**WD repeat-containing protein LWD1 (LWD1) in Arabidopsis thaliana**

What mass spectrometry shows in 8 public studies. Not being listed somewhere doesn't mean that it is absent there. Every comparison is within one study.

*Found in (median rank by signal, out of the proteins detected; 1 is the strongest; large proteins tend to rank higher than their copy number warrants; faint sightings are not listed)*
- root	no. 2800 of 7100 (2 studies)
- seed	no. 4000 of 7800 (1 study)
- seedling	no. 3600 of 6100 (2 studies, 3300 to 3900)

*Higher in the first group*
- Arabidopsis thaliana plants | nitrogen starvation vs control with nitrogen, in atg7 knockout | 31× (n=4)

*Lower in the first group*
- Arabidopsis thaliana plants | carbon starvation vs control with carbon, in atg7 knockout | 3.3× (n=4)

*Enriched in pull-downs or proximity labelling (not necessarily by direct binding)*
- streptavidin pull-downs from biotin-treated 7-day-old Arabidopsis thaliana seedlings | GBPL3-TurboID-3HA pull-down vs wild-type control pull-down | quantified only in GBPL3 bait (n=2)
- GFP-trap pull-downs from nuclei of Arabidopsis thaliana shoot tissue | CHR4 pull-down vs YFP alone | 4.3× (n=3)